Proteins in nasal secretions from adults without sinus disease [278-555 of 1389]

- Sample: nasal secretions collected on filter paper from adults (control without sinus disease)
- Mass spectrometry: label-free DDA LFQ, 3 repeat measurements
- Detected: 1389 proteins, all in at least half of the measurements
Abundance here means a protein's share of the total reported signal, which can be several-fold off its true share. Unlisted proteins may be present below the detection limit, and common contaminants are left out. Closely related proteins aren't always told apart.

Rank,Gene,Protein name,Abundance (ppm),Detected in
278,IGHV3OR16-12,Immunoglobulin heavy variable 3/OR16-12 (non-functional),190,3/3
279,IGKV2-30,Immunoglobulin kappa variable 2-30,190,3/3
280,HEBP2,Heme-binding protein 2,190,3/3
281,HSP90B1,Endoplasmin,190,3/3
282,H2AZ2/H2AZ1/H2AC14/…,Histone H2A.V,180,3/3
283,AFM,Afamin,180,3/3
284,QSOX1,Sulfhydryl oxidase 1,180,3/3
285,RNPEP,Aminopeptidase B,180,3/3
286,LMNB1,Lamin-B1,180,3/3
287,PSMA3,Proteasome subunit alpha type-3,180,3/3
288,CTSC,Dipeptidyl peptidase 1,180,3/3
289,PSMB9,Proteasome subunit beta type-9,170,3/3
290,RRBP1,Ribosome-binding protein 1,170,3/3
291,CST3,Cystatin-C,170,3/3
292,ACTR3,Actin-related protein 3,170,3/3
293,CLC,Galectin-10,160,3/3
294,PSME1,Proteasome activator complex subunit 1,160,3/3
295,PSMA4,Proteasome subunit alpha type-4,160,3/3
296,GOLM1,Golgi membrane protein 1,160,3/3
297,DNAH8,Dynein axonemal heavy chain 8,160,3/3
298,GSS,Glutathione synthetase,160,3/3
299,HNRNPD,Heterogeneous nuclear ribonucleoprotein D0,160,3/3
300,CCT8,T-complex protein 1 subunit theta,160,3/3
301,VILL,Villin-like protein,150,3/3
302,C7,Complement component C7,150,3/3
303,C6,Complement component C6,150,3/3
304,IGLV8-61,Immunoglobulin lambda variable 8-61,150,3/3
305,H1-4,Histone H1.4,150,3/3
306,IGLV3-9,Immunoglobulin lambda variable 3-9,150,3/3
307,STIP1,Stress-induced-phosphoprotein 1,150,3/3
308,SERPINA6,Corticosteroid-binding globulin,150,3/3
309,ACTN1,Alpha-actinin-1,150,3/3
310,GMPR2,GMP reductase 2,150,3/3
311,NANS,N-acetylneuraminate-9-phosphate synthase,140,3/3
312,LCN15,Lipocalin-15,140,3/3
313,GOT1,"Aspartate aminotransferase, cytoplasmic",140,3/3
314,PRB1,Basic salivary proline-rich protein 1,140,3/3
315,PYGB,"Glycogen phosphorylase, brain form",140,3/3
316,ARHGDIA,Rho GDP-dissociation inhibitor 1,140,3/3
317,EEF1D,Elongation factor 1-delta,140,3/3
318,ARPC1B,Actin-related protein 2/3 complex subunit 1B,140,3/3
319,S100A13,Protein S100-A13,140,3/3
320,FLNB,Filamin-B,140,3/3
321,MSLN,Mesothelin,130,3/3
322,ISG15,Ubiquitin-like protein ISG15,130,3/3
323,RNASE2,Non-secretory ribonuclease,130,3/3
324,DZIP1,Cilium assembly protein DZIP1,130,3/3
325,BLVRB,Flavin reductase (NADPH),130,3/3
326,PSMA6,Proteasome subunit alpha type-6,130,3/3
327,RAC2,Ras-related C3 botulinum toxin substrate 2,120,3/3
328,PREP,Prolyl endopeptidase,120,3/3
329,C9,Complement component C9,120,3/3
330,SORD,Sorbitol dehydrogenase,120,3/3
331,LPO,Lactoperoxidase,120,3/3
332,NPC2,NPC intracellular cholesterol transporter 2,120,3/3
333,MAT2B,Methionine adenosyltransferase 2 subunit beta,120,3/3
334,SCGB1C1/SCGB1C2,Secretoglobin family 1C member 1,120,3/3
335,ORM2,Alpha-1-acid glycoprotein 2,120,3/3
336,HBG2,Hemoglobin subunit gamma-2,120,3/3
337,APCS,Serum amyloid P-component,120,3/3
338,VASP,Vasodilator-stimulated phosphoprotein,120,3/3
339,RNH1,Ribonuclease inhibitor,120,3/3
340,CAPN1,Calpain-1 catalytic subunit,120,3/3
341,RBP4,Retinol-binding protein 4,120,3/3
342,DPP3,Dipeptidyl peptidase 3,120,3/3
343,APOL1,Apolipoprotein L1,120,3/3
344,G6PD,Glucose-6-phosphate 1-dehydrogenase,120,3/3
345,ACTA1/ACTC1/ACTA2/…,"Actin, alpha skeletal muscle",120,3/3
346,IGLV7-46,Immunoglobulin lambda variable 7-46,110,3/3
347,HSPE1,"10 kDa heat shock protein, mitochondrial",110,3/3
348,PSMA1,Proteasome subunit alpha type-1,110,3/3
349,GFUS,GDP-L-fucose synthase,110,3/3
350,NUTF2,Nuclear transport factor 2,110,3/3
351,PGM1,Phosphoglucomutase-1,110,3/3
352,PDIA4,Protein disulfide-isomerase A4,110,3/3
353,FAT3,Protocadherin Fat 3,110,3/3
354,MNDA,Myeloid cell nuclear differentiation antigen,110,3/3
355,ANP32A,Acidic leucine-rich nuclear phosphoprotein 32 family member A,110,3/3
356,ASAH1,Acid ceramidase,110,3/3
357,PGM2,Phosphopentomutase,110,3/3
358,LMNA,Prelamin-A/C,110,3/3
359,CMPK1,UMP-CMP kinase,110,3/3
360,APRT,Adenine phosphoribosyltransferase,110,3/3
361,CAPN2,Calpain-2 catalytic subunit,110,3/3
362,CPPED1,Serine/threonine-protein phosphatase CPPED1,110,3/3
363,HDGF,Hepatoma-derived growth factor,100,3/3
364,IGHG1,Immunoglobulin heavy constant gamma 1,100,3/3
365,CRYM,Ketimine reductase mu-crystallin,100,3/3
366,PSMA2,Proteasome subunit alpha type-2,100,3/3
367,SUMO2,Small ubiquitin-related modifier 2,100,3/3
368,CLTC,Clathrin heavy chain 1,100,3/3
369,RNASE3,Eosinophil cationic protein,100,3/3
370,TPD52,Tumor protein D52,100,3/3
371,GLO1,Lactoylglutathione lyase,100,3/3
372,FASN,Fatty acid synthase,99,3/3
373,NCL,Nucleolin,97,3/3
374,IGHD,Immunoglobulin heavy constant delta,96,3/3
375,TTLL12,Tubulin--tyrosine ligase-like protein 12,95,3/3
376,PYCARD,Apoptosis-associated speck-like protein containing a CARD,94,3/3
377,ALDH9A1,4-trimethylaminobutyraldehyde dehydrogenase,94,3/3
378,OTOF,Otoferlin,94,3/3
379,FDPS,Farnesyl pyrophosphate synthase,93,3/3
380,LUM,Lumican,93,3/3
381,CAST,Calpastatin,93,3/3
382,DDT/DDTL,D-dopachrome decarboxylase,91,3/3
383,PSME2,Proteasome activator complex subunit 2,91,3/3
384,TYW1B/TYW1,S-adenosyl-L-methionine-dependent tRNA 4-demethylwyosine synthase TYW1B,90,3/3
385,YWHAH,14-3-3 protein eta,90,3/3
386,CA2,Carbonic anhydrase 2,90,3/3
387,TMSB10,Thymosin beta-10,90,3/3
388,HINT1,Adenosine 5'-monophosphoramidase HINT1,90,3/3
389,LMO7,LIM domain only protein 7,89,3/3
390,PLTP,Phospholipid transfer protein,88,3/3
391,TXNRD1,"Thioredoxin reductase 1, cytoplasmic",87,3/3
392,C8G,Complement component C8 gamma chain,86,3/3
393,ADH5,Alcohol dehydrogenase class-3,86,3/3
394,PTMA,Prothymosin alpha,85,3/3
395,MVP,Major vault protein,85,3/3
396,LGALS1,Galectin-1,84,3/3
397,SERPINB6,Serpin B6,84,3/3
398,PPL,Periplakin,84,3/3
399,PGLYRP1,Peptidoglycan recognition protein 1,84,3/3
400,CST4,Cystatin-S,83,3/3
401,HMGN2/HMGN3,Non-histone chromosomal protein HMG-17,82,3/3
402,SERBP1,SERPINE1 mRNA-binding protein 1,82,3/3
403,C1S,Complement C1s subcomponent,81,3/3
404,ARCN1,Coatomer subunit delta,81,3/3
405,ARPC3,Actin-related protein 2/3 complex subunit 3,81,3/3
406,ST13/ST13P5/ST13P4,Hsc70-interacting protein,80,3/3
407,BCAS1,Breast carcinoma-amplified sequence 1,80,3/3
408,PPP2R1A,Serine/threonine-protein phosphatase 2A 65 kDa regulatory subunit A alpha isoform,80,3/3
409,ARPC2,Actin-related protein 2/3 complex subunit 2,79,3/3
410,ANXA2/ANXA2P2,Annexin A2,79,3/3
411,HSPG2,Basement membrane-specific heparan sulfate proteoglycan core protein,78,3/3
412,COMT,Catechol O-methyltransferase,78,3/3
413,ABHD14B,Putative protein-lysine deacylase ABHD14B,78,3/3
414,HYOU1,Hypoxia up-regulated protein 1,77,3/3
415,SPTAN1,"Spectrin alpha chain, non-erythrocytic 1",77,3/3
416,DSTN,Destrin,76,3/3
417,RHOG,Rho-related GTP-binding protein RhoG,76,3/3
418,GMDS,"GDP-mannose 4,6 dehydratase",76,3/3
419,AKR1D1,Aldo-keto reductase family 1 member D1,75,3/3
420,PSMA5,Proteasome subunit alpha type-5,74,3/3
421,MARCKS,Myristoylated alanine-rich C-kinase substrate,74,3/3
422,COPA,Coatomer subunit alpha,73,3/3
423,SOD2,"Superoxide dismutase [Mn], mitochondrial",73,3/3
424,PTGR1,Prostaglandin reductase 1,72,3/3
425,PRDX6,Peroxiredoxin-6,72,3/3
426,RNASE1,Ribonuclease pancreatic,71,3/3
427,TP53I3,Quinone oxidoreductase PIG3,70,3/3
428,PDCD6IP,Programmed cell death 6-interacting protein,70,3/3
429,FTH1,Ferritin heavy chain,69,3/3
430,CAPNS1,Calpain small subunit 1,69,3/3
431,CAPZA1,F-actin-capping protein subunit alpha-1,69,3/3
432,MMP8,Neutrophil collagenase,69,3/3
433,CORO1B,Coronin-1B,68,3/3
434,FBLN1,Fibulin-1,68,3/3
435,DAG1,Dystroglycan 1,68,3/3
436,SERPINB5,Serpin B5,68,3/3
437,STARD10,START domain-containing protein 10,66,3/3
438,MYL12A/MYL12B/MYL9,Myosin regulatory light chain 12A,66,3/3
439,PPIB,Peptidyl-prolyl cis-trans isomerase B,66,3/3
440,PDLIM1,PDZ and LIM domain protein 1,66,3/3
441,PRTN3,Myeloblastin,66,3/3
442,NEB,Nebulin,66,3/3
443,C4B,Complement C4-B,66,3/3
444,AK2,"Adenylate kinase 2, mitochondrial",65,3/3
445,POSTN,Periostin,65,3/3
446,NIT2,Omega-amidase NIT2,65,3/3
447,SERPINA7,Thyroxine-binding globulin,64,3/3
448,ZNF33B,Zinc finger protein 33B,64,3/3
449,PEPD,Xaa-Pro dipeptidase,64,3/3
450,CLTB,Clathrin light chain B,64,3/3
451,HSPH1,Heat shock protein 105 kDa,64,3/3
452,GLRX,Glutaredoxin-1,61,3/3
453,APOC2,Apolipoprotein C-II,60,3/3
454,YWHAQ,14-3-3 protein theta,60,3/3
455,C1R,Complement C1r subcomponent,60,3/3
456,EEF1B2,Elongation factor 1-beta,60,3/3
457,ACTR2,Actin-related protein 2,60,3/3
458,PRKCSH,Glucosidase 2 subunit beta,60,3/3
459,FSCN1,Fascin,60,3/3
460,PSMB6,Proteasome subunit beta type-6,60,3/3
461,CD5L,CD5 antigen-like,59,3/3
462,TXNDC17,Thioredoxin domain-containing protein 17,59,3/3
463,ATP6V1A,V-type proton ATPase catalytic subunit A,59,3/3
464,NUMA1,Nuclear mitotic apparatus protein 1,58,3/3
465,TGM2,Protein-glutamine gamma-glutamyltransferase 2,58,3/3
466,PTPA,Serine/threonine-protein phosphatase 2A activator,58,3/3
467,UBE2V1,Ubiquitin-conjugating enzyme E2 variant 1,58,3/3
468,RAB7A,Ras-related protein Rab-7a,58,3/3
469,CEACAM5,Cell adhesion molecule CEACAM5,58,3/3
470,COPG1,Coatomer subunit gamma-1,58,3/3
471,GCLC,Glutamate--cysteine ligase catalytic subunit,57,3/3
472,LIMA1,LIM domain and actin-binding protein 1,57,3/3
473,PCBP1,Poly(rC)-binding protein 1,57,3/3
474,HSPD1,"60 kDa heat shock protein, mitochondrial",57,3/3
475,CCT3,T-complex protein 1 subunit gamma,57,3/3
476,CDH1,Cadherin-1,56,3/3
477,SERPINA4,Kallistatin,56,3/3
478,PNP,Purine nucleoside phosphorylase,56,3/3
479,TPM4,Tropomyosin alpha-4 chain,56,3/3
480,RARRES1,Retinoic acid receptor responder protein 1,56,3/3
481,C1QC,Complement C1q subcomponent subunit C,56,3/3
482,EIF4B,Eukaryotic translation initiation factor 4B,56,3/3
483,RPSA,Small ribosomal subunit protein uS2,55,3/3
484,HABP2,Factor VII-activating protease,55,3/3
485,DARS1,"Aspartate--tRNA ligase, cytoplasmic",55,3/3
486,SET/SETSIP,Protein SET,55,3/3
487,GANAB,Neutral alpha-glucosidase AB,55,3/3
488,CALU,Calumenin,54,3/3
489,DBI,Acyl-CoA-binding protein,54,3/3
490,CNN2,Calponin-2,54,3/3
491,HCLS1,Hematopoietic lineage cell-specific protein,54,3/3
492,PLIN3,Perilipin-3,54,3/3
493,VAT1,Synaptic vesicle membrane protein VAT-1 homolog,54,3/3
494,MX1,Interferon-induced GTP-binding protein Mx1,54,3/3
495,GALE,UDP-glucose 4-epimerase,53,3/3
496,ZYX,Zyxin,53,3/3
497,PON1,Serum paraoxonase/arylesterase 1,53,3/3
498,PA2G4,Proliferation-associated protein 2G4,52,3/3
499,PSMC5,26S proteasome regulatory subunit 8,52,3/3
500,VPS26A,Vacuolar protein sorting-associated protein 26A,52,3/3
501,TSN,Translin,52,3/3
502,PODXL,Podocalyxin,52,3/3
503,HSPA9,"Stress-70 protein, mitochondrial",51,3/3
504,PPA1,Inorganic pyrophosphatase,51,3/3
505,BRD8,Bromodomain-containing protein 8,51,3/3
506,DYNC1H1,Cytoplasmic dynein 1 heavy chain 1,50,3/3
507,PPP2CA,Serine/threonine-protein phosphatase 2A catalytic subunit alpha isoform,50,3/3
508,TPD52L2,Tumor protein D54,50,3/3
509,AKR1B15,Aldo-keto reductase family 1 member B15,50,3/3
510,NAGK,N-acetyl-D-glucosamine kinase,49,3/3
511,RYR2,Ryanodine receptor 2,49,3/3
512,HK3,Hexokinase-3,49,3/3
513,GBE1,"1,4-alpha-glucan-branching enzyme",49,3/3
514,C8A,Complement component C8 alpha chain,49,3/3
515,PROS1,Vitamin K-dependent protein S,49,3/3
516,EIF5A,Eukaryotic translation initiation factor 5A-1,49,3/3
517,CTSH,Pro-cathepsin H,49,3/3
518,GFPT1,Glutamine--fructose-6-phosphate aminotransferase [isomerizing] 1,48,3/3
519,MACROH2A1,Core histone macro-H2A.1,48,3/3
520,ATRN,Attractin,48,3/3
521,HNRNPL,Heterogeneous nuclear ribonucleoprotein L,48,3/3
522,DDAH1,"N(G),N(G)-dimethylarginine dimethylaminohydrolase 1",48,3/3
523,RACK1,Small ribosomal subunit protein RACK1,48,3/3
524,C1QB,Complement C1q subcomponent subunit B,48,3/3
525,OLFM4,Olfactomedin-4,48,3/3
526,PPP6R3,Serine/threonine-protein phosphatase 6 regulatory subunit 3,48,3/3
527,HNRNPK,Heterogeneous nuclear ribonucleoprotein K,47,3/3
528,PLS3,Plastin-3,47,3/3
529,HMGB1/HMGB1P1,High mobility group protein B1,47,3/3
530,NUDC,Nuclear migration protein nudC,47,3/3
531,GBP1,Guanylate-binding protein 1,47,3/3
532,IGLV5-45,Immunoglobulin lambda variable 5-45,47,3/3
533,CS,"Citrate synthase, mitochondrial",47,3/3
534,GGCT,Gamma-glutamylcyclotransferase,47,3/3
535,NAP1L4,Nucleosome assembly protein 1-like 4,47,3/3
536,IGFALS,Insulin-like growth factor-binding protein complex acid labile subunit,47,3/3
537,EIF4A1,Eukaryotic initiation factor 4A-I,47,3/3
538,KARS1,Lysine--tRNA ligase,46,2/3
539,GULP1,PTB domain-containing engulfment adapter protein 1,46,3/3
540,ATIC,Bifunctional purine biosynthesis protein ATIC,46,3/3
541,S100A16,Protein S100-A16,46,3/3
542,DIAPH1,Protein diaphanous homolog 1,46,3/3
543,CXCL17,C-X-C motif chemokine 17,45,3/3
544,HNRNPU,Heterogeneous nuclear ribonucleoprotein U,45,3/3
545,HMGB2,High mobility group protein B2,45,3/3
546,KLC1,Kinesin light chain 1,44,3/3
547,SERPINB10,Serpin B10,44,3/3
548,FCN3,Ficolin-3,44,3/3
549,IL18,Interleukin-18,44,3/3
550,DBNL,Drebrin-like protein,43,3/3
551,NQO1,NAD(P)H dehydrogenase [quinone] 1,43,3/3
552,TBCA,Tubulin-specific chaperone A,43,3/3
553,IMPA1,Inositol monophosphatase 1,43,3/3
554,STMN1,Stathmin,43,3/3
555,ESD,S-formylglutathione hydrolase,43,3/3